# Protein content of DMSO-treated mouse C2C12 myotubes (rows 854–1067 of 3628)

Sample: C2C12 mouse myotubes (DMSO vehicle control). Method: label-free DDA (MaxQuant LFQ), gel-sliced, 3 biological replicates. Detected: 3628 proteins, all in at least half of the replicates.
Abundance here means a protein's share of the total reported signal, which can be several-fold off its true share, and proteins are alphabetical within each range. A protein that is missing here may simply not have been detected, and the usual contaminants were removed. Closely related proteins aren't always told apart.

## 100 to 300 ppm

| gene | description |
| --- | --- |
| Aars1 | Alanine--tRNA ligase, cytoplasmic |
| Acadm | Medium-chain specific acyl-CoA dehydrogenase, mitochondrial |
| Acadvl | Very long-chain specific acyl-CoA dehydrogenase, mitochondrial |
| Acat2 | Acetyl-CoA acetyltransferase, cytosolic |
| Acot9/Acot10 | Acyl-coenzyme A thioesterase 9, mitochondrial |
| Actn3 | Alpha-actinin-3 |
| Actn4 | Alpha-actinin-4 |
| Actr3 | Actin-related protein 3 |
| Ado | 2-aminoethanethiol dioxygenase |
| Ahcy | Adenosylhomocysteinase |
| Aifm1 | Apoptosis-inducing factor 1, mitochondrial |
| Aimp1 | Aminoacyl tRNA synthase complex-interacting multifunctional protein 1 |
| Ap3s2 | AP-3 complex subunit sigma-2 |
| Arcn1 | Coatomer subunit delta |
| Arfgap3 | ADP-ribosylation factor GTPase-activating protein 3 |
| Arl6ip5 | PRA1 family protein 3 |
| Armc6 | Armadillo repeat-containing protein 6 |
| Asns | Asparagine synthetase [glutamine-hydrolyzing] |
| Atp1a1 | Sodium/potassium-transporting ATPase subunit alpha-1 |
| Auh | Methylglutaconyl-CoA hydratase, mitochondrial |
| Calu | Calumenin |
| Capn2 | Calpain-2 catalytic subunit |
| Carhsp1 | Calcium-regulated heat stable protein 1 |
| Cbr3 | Carbonyl reductase [NADPH] 3 |
| Cbr4 | 3-oxoacyl-[acyl-carrier-protein] reductase |
| Ccdc124 | Coiled-coil domain-containing protein 124 |
| Ccdc43 | Coiled-coil domain-containing protein 43 |
| Cdkn1a | Cyclin-dependent kinase inhibitor 1 |
| Cit | Citron Rho-interacting kinase |
| Commd2 | COMM domain-containing protein 2 |
| Commd3 | COMM domain-containing protein 3 |
| Comt | Catechol O-methyltransferase |
| Copg1 | Coatomer subunit gamma-1 |
| Cox20 | Cytochrome c oxidase assembly protein COX20, mitochondrial |
| Cpped1 | Serine/threonine-protein phosphatase CPPED1 |
| Crip2 | Cysteine-rich protein 2 |
| Csnk1a1 | Casein kinase I isoform alpha |
| Csnk2a1 | Casein kinase II subunit alpha |
| Cst3 | Cystatin-C |
| Ddx39a | ATP-dependent RNA helicase DDX39A |
| Dhfr | Dihydrofolate reductase |
| Dhrs7b | Dehydrogenase/reductase SDR family member 7B |
| Dnah3 | Dynein axonemal heavy chain 3 |
| Dnaja2 | DnaJ homolog subfamily A member 2 |
| Dnajc5 | DnaJ homolog subfamily C member 5 |
| Dnpep | Aspartyl aminopeptidase |
| Dst | Dystonin |
| Dusp28 | Dual specificity phosphatase 28 |
| Dut | Deoxyuridine 5'-triphosphate nucleotidohydrolase |
| Dync1h1 | Cytoplasmic dynein 1 heavy chain 1 |
| Ech1 | Delta(3,5)-Delta(2,4)-dienoyl-CoA isomerase, mitochondrial |
| Ehd2 | EH domain-containing protein 2 |
| Eif2s3x/Eif2s3y | Eukaryotic translation initiation factor 2 subunit 3, X-linked |
| Eif3b | Eukaryotic translation initiation factor 3 subunit B |
| Eif3e | Eukaryotic translation initiation factor 3 subunit E |
| Eif3f | Eukaryotic translation initiation factor 3 subunit F |
| Eif3g | Eukaryotic translation initiation factor 3 subunit G |
| Eif4g1 | Eukaryotic translation initiation factor 4 gamma 1 |
| Emc3 | ER membrane protein complex subunit 3 |
| Emc6 | ER membrane protein complex subunit 6 |
| Eprs1 | Bifunctional glutamate/proline--tRNA ligase |
| Erlin2 | Erlin-2 |
| Etf1 | Eukaryotic peptide chain release factor subunit 1 |
| Ezr | Ezrin |
| Fam136a | Protein FAM136A |
| Fdps | Farnesyl pyrophosphate synthase |
| Fdx1 | Adrenodoxin, mitochondrial |
| Fgfr1op2 | FGFR1 oncogene partner 2 homolog |
| Fhl3 | Four and a half LIM domains protein 3 |
| Fn1 | Fibronectin |
| Fxr1 | RNA-binding protein FXR1 |
| G3bp1 | Ras GTPase-activating protein-binding protein 1 |
| Got1 | Aspartate aminotransferase, cytoplasmic |
| Gstm1 | Glutathione S-transferase Mu 1 |
| Gstm5 | Glutathione S-transferase Mu 5 |
| Hagh | Hydroxyacylglutathione hydrolase, mitochondrial |
| Hccs | Holocytochrome c-type synthase |
| Hmox1 | Heme oxygenase 1 |
| Hnrnpa3 | Heterogeneous nuclear ribonucleoprotein A3 |
| Hnrnpu | Heterogeneous nuclear ribonucleoprotein U |
| Hsd17b8 | (3R)-3-hydroxyacyl-CoA dehydrogenase |
| Hypk | Huntingtin-interacting protein K |
| Iars1 | Isoleucine--tRNA ligase, cytoplasmic |
| Ilk | Scaffold protein ILK |
| Isca2 | Iron-sulfur cluster assembly 2 homolog, mitochondrial |
| Itgb1 | Integrin beta-1 |
| Itpa | Inosine triphosphate pyrophosphatase |
| Jsrp1 | Junctional sarcoplasmic reticulum protein 1 |
| Kctd5 | BTB/POZ domain-containing protein KCTD5 |
| Kif5b | Kinesin-1 heavy chain |
| Klc2 | Kinesin light chain 2 |
| Lactb2 | Endoribonuclease LACTB2 |
| Lamp1 | Lysosome-associated membrane glycoprotein 1 |
| Lasp1 | LIM and SH3 domain protein 1 |
| Ldb3 | LIM domain-binding protein 3 |
| Lin7c | Protein lin-7 homolog C |
| Lman2 | Vesicular integral-membrane protein VIP36 |
| Lrpap1 | Alpha-2-macroglobulin receptor-associated protein |
| Macf1 | Microtubule-actin cross-linking factor 1, isoforms 1/2/3/4 |
| Map3k4 | Mitogen-activated protein kinase kinase kinase 4 |
| Map4 | Microtubule-associated protein 4 |
| Mapk1 | Mitogen-activated protein kinase 1 |
| Mat2a | S-adenosylmethionine synthase isoform type-2 |
| Mfge8 | Lactadherin |
| Mgp | Matrix Gla protein |
| Mmp14 | Matrix metalloproteinase-14 |
| Mob4 | MOB-like protein phocein |
| Mpst | 3-mercaptopyruvate sulfurtransferase |
| Mpv17 | Mitochondrial inner membrane protein Mpv17 |
| Mrpl11 | Large ribosomal subunit protein uL11m |
| Mrpl15 | Large ribosomal subunit protein uL15m |
| Mrpl19 | Large ribosomal subunit protein bL19m |
| Mrpl55 | Large ribosomal subunit protein mL55 |
| Mrpl58 | Large ribosomal subunit protein mL62 |
| Mrpl9 | Large ribosomal subunit protein bL9m |
| Mrps25 | Small ribosomal subunit protein mS25 |
| Mrps33 | Small ribosomal subunit protein mS33 |
| Mrps34 | Small ribosomal subunit protein mS34 |
| Mrps6 | Small ribosomal subunit protein bS6m |
| Mtx1 | Metaxin-1 |
| Mvp | Major vault protein |
| Myh1 | Myosin-1 |
| Mymx | Protein myomixer |
| Myof | Myoferlin |
| Naa10 | N-alpha-acetyltransferase 10 |
| Ncl | Nucleolin |
| Ndufaf2 | NADH dehydrogenase [ubiquinone] 1 alpha subcomplex assembly factor 2 |
| Ndufaf3 | NADH dehydrogenase [ubiquinone] 1 alpha subcomplex assembly factor 3 |
| Ndufb10 | NADH dehydrogenase [ubiquinone] 1 beta subcomplex subunit 10 |
| Ndufs8 | NADH dehydrogenase [ubiquinone] iron-sulfur protein 8, mitochondrial |
| Nek7 | Serine/threonine-protein kinase Nek7 |
| Nit2 | Omega-amidase NIT2 |
| Nol3 | Nucleolar protein 3 |
| Nomo1 | BOS complex subunit NOMO1 |
| Npepps | Puromycin-sensitive aminopeptidase |
| Nsdhl | Sterol-4-alpha-carboxylate 3-dehydrogenase, decarboxylating |
| Nsfl1c | NSFL1 cofactor p47 |
| Nt5c | 5'(3')-deoxyribonucleotidase, cytosolic type |
| Ogdh | 2-oxoglutarate dehydrogenase complex component E1 |
| Ostc | Oligosaccharyltransferase complex subunit OSTC |
| Oxct1 | Succinyl-CoA:3-ketoacid coenzyme A transferase 1, mitochondrial |
| P4ha1 | Prolyl 4-hydroxylase subunit alpha-1 |
| Pabpc1 | Polyadenylate-binding protein 1 |
| Pbdc1 | Protein PBDC1 |
| Pcbp2 | Poly(rC)-binding protein 2 |
| Pcyox1 | Prenylcysteine oxidase 1 |
| Pdlim2 | PDZ and LIM domain protein 2 |
| Pdlim4 | PDZ and LIM domain protein 4 |
| Pgm5 | Phosphoglucomutase-like protein 5 |
| Pgpep1 | Pyroglutamyl-peptidase 1 |
| Phf5a | PHD finger-like domain-containing protein 5A |
| Piezo1 | Piezo-type mechanosensitive ion channel component 1 |
| Pitpnb | Phosphatidylinositol transfer protein beta isoform |
| Plcb3 | 1-phosphatidylinositol 4,5-bisphosphate phosphodiesterase beta-3 |
| Plin3 | Perilipin-3 |
| Plpbp | Pyridoxal phosphate homeostasis protein |
| Ppp1ca | Serine/threonine-protein phosphatase PP1-alpha catalytic subunit |
| Ppt1 | Palmitoyl-protein thioesterase 1 |
| Prkra | Interferon-inducible double-stranded RNA-dependent protein kinase activator A |
| Prps1 | Ribose-phosphate pyrophosphokinase 1 |
| Prune1 | Exopolyphosphatase PRUNE1 |
| Psmd1 | 26S proteasome non-ATPase regulatory subunit 1 |
| Psme2 | Proteasome activator complex subunit 2 |
| Ptrh2 | Peptidyl-tRNA hydrolase 2, mitochondrial |
| Purb | Transcriptional regulator protein Pur-beta |
| Pycr2 | Pyrroline-5-carboxylate reductase 2 |
| Q8VE95 | UPF0598 protein C8orf82 homolog |
| Rab5b | Ras-related protein Rab-5B |
| Rabif | Guanine nucleotide exchange factor MSS4 |
| Rap2b/Rap2a | Ras-related protein Rap-2b |
| Rnf181 | E3 ubiquitin-protein ligase RNF181 |
| Rpn1 | Dolichyl-diphosphooligosaccharide--protein glycosyltransferase subunit 1 |
| Rprd1b | Regulation of nuclear pre-mRNA domain-containing protein 1B |
| Rras | Ras-related protein R-Ras |
| Rtcb | RNA-splicing ligase RtcB homolog |
| Sdf2 | Stromal cell-derived factor 2 |
| Sec23a | Protein transport protein Sec23A |
| Sigmar1 | Sigma non-opioid intracellular receptor 1 |
| Slc25a1 | Tricarboxylate transport protein, mitochondrial |
| Slc25a12 | Electrogenic aspartate/glutamate antiporter SLC25A12, mitochondrial |
| Slc44a2 | Choline transporter-like protein 2 |
| Snap23 | Synaptosomal-associated protein 23 |
| Snrpa1 | U2 small nuclear ribonucleoprotein A' |
| Sparc | SPARC |
| Spef2 | Sperm flagellar protein 2 |
| Srsf6 | Serine/arginine-rich splicing factor 6 |
| Stip1 | Stress-induced-phosphoprotein 1 |
| Stub1 | E3 ubiquitin-protein ligase CHIP |
| Stx8 | Syntaxin-8 |
| Surf1 | Surfeit locus protein 1 |
| Sypl1 | Synaptophysin-like protein 1 |
| Taldo1 | Transaldolase |
| Tfam/Lrch4 | Transcription factor A, mitochondrial |
| Tfrc | Transferrin receptor protein 1 |
| Thbs1 | Thrombospondin-1 |
| Them6 | Protein THEM6 |
| Thop1 | Thimet oligopeptidase |
| Tiprl | TIP41-like protein |
| Tmed3 | Transmembrane emp24 domain-containing protein 3 |
| Tmem43 | Transmembrane protein 43 |
| Tmx1 | Thioredoxin-related transmembrane protein 1 |
| Tnnt1 | Troponin T, slow skeletal muscle |
| Trappc1 | Trafficking protein particle complex subunit 1 |
| Trappc6b | Trafficking protein particle complex subunit 6B |
| Ube2g1 | Ubiquitin-conjugating enzyme E2 G1 |
| Ubr4 | E3 ubiquitin-protein ligase UBR4 |
| Uso1 | General vesicular transport factor p115 |
| Usp5 | Ubiquitin carboxyl-terminal hydrolase 5 |
| Vapb | Vesicle-associated membrane protein-associated protein B |
| Vasp | Vasodilator-stimulated phosphoprotein |
| Vps35 | Vacuolar protein sorting-associated protein 35 |
| Vti1b | Vesicle transport through interaction with t-SNAREs homolog 1B |
| Yars1 | Tyrosine--tRNA ligase, cytoplasmic |
| Ybx1 | Y-box-binding protein 1 |